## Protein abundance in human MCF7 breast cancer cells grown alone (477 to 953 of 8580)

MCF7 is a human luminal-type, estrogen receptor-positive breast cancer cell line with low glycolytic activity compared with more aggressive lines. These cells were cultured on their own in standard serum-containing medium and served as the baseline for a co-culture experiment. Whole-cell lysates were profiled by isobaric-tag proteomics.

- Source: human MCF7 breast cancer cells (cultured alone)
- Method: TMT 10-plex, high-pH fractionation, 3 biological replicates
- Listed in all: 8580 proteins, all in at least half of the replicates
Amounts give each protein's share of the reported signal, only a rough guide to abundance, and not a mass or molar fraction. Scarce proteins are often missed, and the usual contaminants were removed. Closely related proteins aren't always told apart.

| gene | share (%) |
| --- | --- |
| SSRP1 | 0.04 |
| LETM1 | 0.04 |
| USP5 | 0.04 |
| RUVBL1 | 0.04 |
| MCM5 | 0.04 |
| ETFA | 0.04 |
| PDS5B | 0.04 |
| RPL7A | 0.04 |
| POLR2A | 0.04 |
| RBM25 | 0.04 |
| DDOST | 0.04 |
| NUP93 | 0.04 |
| PYGL | 0.04 |
| SAFB2 | 0.039 |
| ARPC2 | 0.039 |
| PSMD12 | 0.039 |
| UGP2 | 0.039 |
| NCKAP1 | 0.039 |
| QARS1 | 0.039 |
| RRP12 | 0.039 |
| TRRAP | 0.039 |
| DNAJC13 | 0.039 |
| DDX17 | 0.039 |
| IPO4 | 0.039 |
| GLUD1 | 0.039 |
| SHTN1 | 0.039 |
| HNRNPL | 0.039 |
| UBTF | 0.038 |
| RPL23 | 0.038 |
| RPL10 | 0.038 |
| PSMD11 | 0.038 |
| NDUFS1 | 0.038 |
| PSMD13 | 0.038 |
| RPS11 | 0.038 |
| RANGAP1 | 0.038 |
| LMAN2 | 0.038 |
| DHX30 | 0.038 |
| KPNA2 | 0.038 |
| RPS9 | 0.038 |
| FBL | 0.038 |
| HSD17B10 | 0.038 |
| MARS1 | 0.038 |
| PYGB | 0.038 |
| NNT | 0.038 |
| CUL4B | 0.037 |
| ABCF1 | 0.037 |
| FARSB | 0.037 |
| EVPL | 0.037 |
| ITGB1 | 0.037 |
| SON | 0.037 |
| EIF2S3 | 0.037 |
| DDX24 | 0.037 |
| ANXA1 | 0.037 |
| DDX27 | 0.037 |
| GNB1 | 0.037 |
| PSMA6 | 0.037 |
| BZW2 | 0.037 |
| H2AC7 | 0.037 |
| CAST | 0.037 |
| SEC31A | 0.037 |
| LRBA | 0.037 |
| RBM14 | 0.037 |
| NOLC1 | 0.037 |
| XPOT | 0.036 |
| PNPT1 | 0.036 |
| BPTF | 0.036 |
| CRABP2 | 0.036 |
| U2AF2 | 0.036 |
| RPL13A | 0.036 |
| U2SURP | 0.036 |
| RPS17 | 0.036 |
| NOP56 | 0.036 |
| MYO5C | 0.036 |
| RNF20 | 0.036 |
| AP3D1 | 0.036 |
| NUP133 | 0.036 |
| TCERG1 | 0.036 |
| RPL24 | 0.036 |
| ANXA4 | 0.036 |
| RPN2 | 0.036 |
| MSH2 | 0.036 |
| PPM1G | 0.036 |
| PLS3 | 0.036 |
| BAG3 | 0.036 |
| RBM28 | 0.036 |
| RNF213 | 0.036 |
| RPS18 | 0.036 |
| PAK2 | 0.036 |
| SART3 | 0.036 |
| AP3B1 | 0.035 |
| PC | 0.035 |
| EDC4 | 0.035 |
| SAE1 | 0.035 |
| H1-5 | 0.035 |
| CSRP1 | 0.035 |
| PPP1CA | 0.035 |
| WARS1 | 0.035 |
| PREP | 0.035 |
| XPO5 | 0.035 |
| EMC1 | 0.035 |
| KLC1 | 0.035 |
| RRM1 | 0.035 |
| UBR5 | 0.035 |
| CGN | 0.035 |
| PARK7 | 0.035 |
| PSMA7 | 0.035 |
| EIF4B | 0.035 |
| CCAR2 | 0.035 |
| ATP2B1 | 0.035 |
| ALDH7A1 | 0.035 |
| TXNRD1 | 0.035 |
| TBCA | 0.035 |
| EIF2S2 | 0.035 |
| ATL3 | 0.034 |
| CYFIP1 | 0.034 |
| FANCI | 0.034 |
| PDXDC1 | 0.034 |
| PFKL | 0.034 |
| EIF3L | 0.034 |
| AP1G1 | 0.034 |
| HNRNPDL | 0.034 |
| YWHAQ | 0.034 |
| SRP72 | 0.034 |
| ECH1 | 0.034 |
| RPA1 | 0.034 |
| SLK | 0.034 |
| ACACA | 0.034 |
| SARS | 0.034 |
| DEK | 0.034 |
| DDX42 | 0.034 |
| IPO7 | 0.034 |
| USP9X | 0.034 |
| NCAPD2 | 0.034 |
| PSMA3 | 0.034 |
| SMS | 0.034 |
| DNM2 | 0.034 |
| EIF3D | 0.034 |
| CDC5L | 0.033 |
| STRAP | 0.033 |
| NUP153 | 0.033 |
| S100A11 | 0.033 |
| LTA4H | 0.033 |
| PSMB5 | 0.033 |
| SBDS | 0.033 |
| INF2 | 0.033 |
| PSME2 | 0.033 |
| CORO1C | 0.033 |
| SMCHD1 | 0.033 |
| VPS35 | 0.033 |
| PSMC6 | 0.033 |
| CNDP2 | 0.033 |
| ARHGDIA | 0.033 |
| CAPRIN1 | 0.033 |
| FAM83B | 0.033 |
| EIF5 | 0.033 |
| GBF1 | 0.033 |
| NUDCD1 | 0.033 |
| PEBP1 | 0.033 |
| AHCTF1 | 0.033 |
| ATP5F1C | 0.033 |
| FH | 0.033 |
| HNRNPA0 | 0.033 |
| TJP1 | 0.032 |
| SEC16A | 0.032 |
| DIDO1 | 0.032 |
| EIF3H | 0.032 |
| POP1 | 0.032 |
| MSN | 0.032 |
| SUPT5H | 0.032 |
| PGM2 | 0.032 |
| EPB41L2 | 0.032 |
| ASNS | 0.032 |
| TMED2 | 0.032 |
| LRRFIP1 | 0.032 |
| RPS16 | 0.032 |
| TRIM33 | 0.032 |
| RCC2 | 0.032 |
| PUM3 | 0.032 |
| UFL1 | 0.032 |
| TNPO1 | 0.032 |
| BCL2L2 | 0.032 |
| ETFB | 0.031 |
| BTF3 | 0.031 |
| RANBP1 | 0.031 |
| NUP155 | 0.031 |
| VPS13C | 0.031 |
| ACAT1 | 0.031 |
| SPAG9 | 0.031 |
| MAP1B | 0.031 |
| ADNP | 0.031 |
| SCP2 | 0.031 |
| FKBP3 | 0.031 |
| RCC1 | 0.031 |
| PDS5A | 0.031 |
| RPL8 | 0.031 |
| HTATSF1 | 0.031 |
| RPS13 | 0.031 |
| FAM120A | 0.031 |
| CPT1A | 0.031 |
| UQCRC2 | 0.031 |
| SUPT6H | 0.031 |
| NUP98 | 0.031 |
| THOC2 | 0.031 |
| GFM1 | 0.031 |
| ZC3H18 | 0.031 |
| YLPM1 | 0.031 |
| MYO5A | 0.03 |
| PSIP1 | 0.03 |
| RAB5C | 0.03 |
| FAM83H | 0.03 |
| ARFGEF2 | 0.03 |
| LARP1 | 0.03 |
| NUP214 | 0.03 |
| ZNF638 | 0.03 |
| PBRM1 | 0.03 |
| MLEC | 0.03 |
| AFG3L2 | 0.03 |
| APMAP | 0.03 |
| SUCLG2 | 0.03 |
| CUX1 | 0.03 |
| RPL12 | 0.03 |
| NMD3 | 0.03 |
| SPTBN2 | 0.03 |
| ACAD9 | 0.03 |
| PAPSS2 | 0.03 |
| POLR1A | 0.03 |
| GAPVD1 | 0.03 |
| CAPZA1 | 0.03 |
| TXNDC5 | 0.03 |
| HEXB | 0.03 |
| CEBPZ | 0.03 |
| MCCC2 | 0.03 |
| RNPEP | 0.03 |
| DST | 0.03 |
| AK2 | 0.03 |
| RPL18A | 0.03 |
| MIA3 | 0.03 |
| STAU1 | 0.029 |
| BAZ1A | 0.029 |
| CCAR1 | 0.029 |
| RHOA | 0.029 |
| AP2B1 | 0.029 |
| VAPB | 0.029 |
| ACTR1A | 0.029 |
| NAP1L1 | 0.029 |
| ABAT | 0.029 |
| TPD52L2 | 0.029 |
| RPL34 | 0.029 |
| ZFR | 0.029 |
| NARS1 | 0.029 |
| EIF3I | 0.029 |
| DKC1 | 0.029 |
| EIF3E | 0.029 |
| MVP | 0.029 |
| RPL30 | 0.029 |
| DSTN | 0.029 |
| ARF1 | 0.029 |
| LIG1 | 0.029 |
| RAB8A | 0.029 |
| SYMPK | 0.029 |
| TP53BP1 | 0.029 |
| ERO1A | 0.029 |
| UQCRC1 | 0.029 |
| CTNNB1 | 0.029 |
| USP8 | 0.029 |
| EXOSC10 | 0.029 |
| EIF2A | 0.029 |
| DNAJA2 | 0.029 |
| FXR1 | 0.029 |
| SUB1 | 0.028 |
| EHD1 | 0.028 |
| WDR3 | 0.028 |
| SCRIB | 0.028 |
| ASMTL | 0.028 |
| MTA2 | 0.028 |
| PRRC2A | 0.028 |
| GOLGA2 | 0.028 |
| GSR | 0.028 |
| CDV3 | 0.028 |
| ISOC1 | 0.028 |
| SLC12A2 | 0.028 |
| APEH | 0.028 |
| NAPA | 0.028 |
| PTGES3 | 0.028 |
| RAB2A | 0.028 |
| EIF2AK2 | 0.028 |
| CLUH | 0.028 |
| TJP2 | 0.028 |
| HSPA4L | 0.028 |
| G3BP1 | 0.028 |
| IGF2R | 0.028 |
| PES1 | 0.028 |
| MAPK3 | 0.028 |
| LUC7L2 | 0.028 |
| MTCH2 | 0.028 |
| EIF3J | 0.028 |
| GLOD4 | 0.028 |
| SLC25A13 | 0.028 |
| UBAP2L | 0.028 |
| UTP14A | 0.028 |
| MYL12A | 0.028 |
| HNRNPUL1 | 0.028 |
| LLGL2 | 0.028 |
| ATP5PD | 0.028 |
| KDM1A | 0.028 |
| MAGED2 | 0.028 |
| ATP6V1A | 0.028 |
| ABCF2 | 0.028 |
| PHGDH | 0.027 |
| ZMPSTE24 | 0.027 |
| RBBP7 | 0.027 |
| POLR2B | 0.027 |
| MAGOHB | 0.027 |
| IDH3A | 0.027 |
| ARMT1 | 0.027 |
| USO1 | 0.027 |
| COX4I1 | 0.027 |
| ESYT2 | 0.027 |
| RPL21 | 0.027 |
| ME1 | 0.027 |
| FARSA | 0.027 |
| CDK1 | 0.027 |
| ATP6V1C1 | 0.027 |
| RNH1 | 0.027 |
| DDX6 | 0.027 |
| CDC42 | 0.027 |
| VAPA | 0.027 |
| RPL19 | 0.027 |
| ROCK2 | 0.027 |
| NPLOC4 | 0.027 |
| NAA25 | 0.027 |
| PPP6R3 | 0.027 |
| RECQL | 0.027 |
| PREX1 | 0.027 |
| MYL6 | 0.027 |
| PRPF3 | 0.027 |
| CBX5 | 0.027 |
| TBRG4 | 0.027 |
| BOD1L1 | 0.027 |
| PSMA1 | 0.027 |
| CSK | 0.027 |
| CUL1 | 0.027 |
| OGT | 0.027 |
| HECTD1 | 0.027 |
| PRKAR2A | 0.027 |
| RPS5 | 0.027 |
| PNP | 0.027 |
| CUL2 | 0.027 |
| PDAP1 | 0.027 |
| NCAM2 | 0.027 |
| STMN1 | 0.027 |
| SEC23IP | 0.026 |
| UMPS | 0.026 |
| DNAJB1 | 0.026 |
| PLIN3 | 0.026 |
| SEC13 | 0.026 |
| BIRC6 | 0.026 |
| SNRNP70 | 0.026 |
| SCFD1 | 0.026 |
| RO60 | 0.026 |
| RPS15 | 0.026 |
| UBA6 | 0.026 |
| ADH5 | 0.026 |
| PRXL2A | 0.026 |
| PHIP | 0.026 |
| PNN | 0.026 |
| FUBP3 | 0.026 |
| PUS7 | 0.026 |
| ERLIN2 | 0.026 |
| UTRN | 0.026 |
| RSF1 | 0.026 |
| EPS15L1 | 0.026 |
| NKRF | 0.026 |
| STAG2 | 0.026 |
| EHD4 | 0.026 |
| PCK2 | 0.026 |
| ATXN2L | 0.026 |
| MRTO4 | 0.026 |
| DDX54 | 0.026 |
| KHDRBS1 | 0.026 |
| DYNC1LI1 | 0.026 |
| GOLGA3 | 0.026 |
| PRMT5 | 0.026 |
| NUCB2 | 0.026 |
| SLTM | 0.026 |
| RPS7 | 0.026 |
| TRMT10C | 0.026 |
| DLAT | 0.026 |
| NUCKS1 | 0.026 |
| ARPC4 | 0.026 |
| ANXA3 | 0.026 |
| ATP13A1 | 0.026 |
| EIF3M | 0.026 |
| SEC63 | 0.025 |
| CDC42BPB | 0.025 |
| ADK | 0.025 |
| GNAI2 | 0.025 |
| AQR | 0.025 |
| PLS1 | 0.025 |
| TRA2B | 0.025 |
| CUL3 | 0.025 |
| SNX2 | 0.025 |
| GSTO1 | 0.025 |
| SEC24C | 0.025 |
| DNM1L | 0.025 |
| TPP2 | 0.025 |
| SVIL | 0.025 |
| VAV2 | 0.025 |
| RAB3GAP2 | 0.025 |
| CTPS1 | 0.025 |
| PWP2 | 0.025 |
| HEATR6 | 0.025 |
| PRPF19 | 0.025 |
| RALY | 0.025 |
| CDK5RAP3 | 0.025 |
| TXN | 0.025 |
| SNRPD2 | 0.025 |
| OSBPL8 | 0.025 |
| S100A13 | 0.025 |
| NANS | 0.025 |
| RAB6A | 0.025 |
| COPG2 | 0.025 |
| URB1 | 0.025 |
| PRP4K | 0.025 |
| STT3A | 0.025 |
| PSMD4 | 0.025 |
| YWHAH | 0.025 |
| NIPBL | 0.025 |
| SUCLA2 | 0.025 |
| CLINT1 | 0.025 |
| HMGB3 | 0.025 |
| PAFAH1B1 | 0.025 |
| DNAJC7 | 0.025 |
| GNL2 | 0.025 |
| RAB18 | 0.024 |
| PPP5C | 0.024 |
| API5 | 0.024 |
| TPX2 | 0.024 |
| NIBAN2 | 0.024 |
| RAB14 | 0.024 |
| ATAD3A | 0.024 |
| YWHAB | 0.024 |
| PPP4R3A | 0.024 |
| RBM39 | 0.024 |
| DNAJC8 | 0.024 |
| VBP1 | 0.024 |
| TIMM44 | 0.024 |
| RPL15 | 0.024 |
| RABGAP1 | 0.024 |
| GAK | 0.024 |
| EWSR1 | 0.024 |
| SELENBP1 | 0.024 |
| WASHC2A | 0.024 |
| SAFB | 0.024 |
| AP2M1 | 0.024 |
| GCC2 | 0.024 |
| CLPX | 0.024 |
| NUP160 | 0.024 |
| ZZEF1 | 0.024 |
| VWA8 | 0.024 |
| COPS4 | 0.024 |
| NCOR2 | 0.024 |
| DNAJC9 | 0.024 |
| GRSF1 | 0.024 |
| HTT | 0.024 |
| PEDS1-UBE2V1 | 0.024 |
| RAC1 | 0.024 |
| VAT1 | 0.024 |
| CSNK2A1 | 0.024 |
| LIMA1 | 0.024 |
| ZMYND8 | 0.024 |
| ZC3HAV1 | 0.024 |
| CLASP1 | 0.024 |
| LTN1 | 0.024 |
| GDI1 | 0.024 |
| PSPC1 | 0.024 |
| XPO7 | 0.024 |